**Arabidopsis thaliana At3g47910 – Ubiquitin carboxyl-terminal hydrolase-related protein**

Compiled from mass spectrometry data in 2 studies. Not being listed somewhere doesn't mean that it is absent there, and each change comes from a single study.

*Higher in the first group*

- imbibed (48 h) vs freshly harvested seeds, polysomal fraction [seeds of Arabidopsis thaliana accession Col-0]: 3.1-fold (n=3)

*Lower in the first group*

- Cvi-0 vs Col-0, imbibed seeds, monosomal fraction [seeds of Arabidopsis thaliana accession Cvi-0 vs seeds of Arabidopsis thaliana accession Col-0]: 2.8-fold (n=3)
- Cvi-0 vs Col-0, imbibed seeds, polysomal fraction [seeds of Arabidopsis thaliana accession Cvi-0 vs seeds of Arabidopsis thaliana accession Col-0]: 2.2-fold (n=3)
- nitrogen starvation vs control with nitrogen [Arabidopsis thaliana Col-0 plants]: quantified only in control (n=4)